**LPE 19:1**

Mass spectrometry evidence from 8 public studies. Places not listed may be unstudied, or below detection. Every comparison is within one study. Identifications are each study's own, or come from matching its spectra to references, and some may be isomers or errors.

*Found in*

  head (Drosophila melanogaster)  2 studies
  liver (Mus musculus)  2 studies
  MIA PaCa-2 cells (Homo sapiens)  1 study
  cerebral cortex (Mus musculus)  1 study
  kidney (Mus musculus)  1 study
  mPDAC1 cells (Mus musculus)  1 study
  pancreatic tumor cancer cells (Mus musculus)  1 study
  pancreatic cancer cells (Mus musculus)  1 study
  brain (Mus musculus)  1 study
  optic chiasm (Xenopus laevis)  1 study
  optic tectum (Xenopus laevis)  1 study

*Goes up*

  aged (112 weeks) vs young (8 weeks) — cerebral cortex of male C57BL/6J mice — 3.1x (n=5)
  lipid-depleted vs lipid-replete serum, in TIFM — KrasG12D; Trp53-null mouse pancreatic ductal adenocarcinoma cells (mPDAC1) cultured in TIFM — 2.6x (n=3)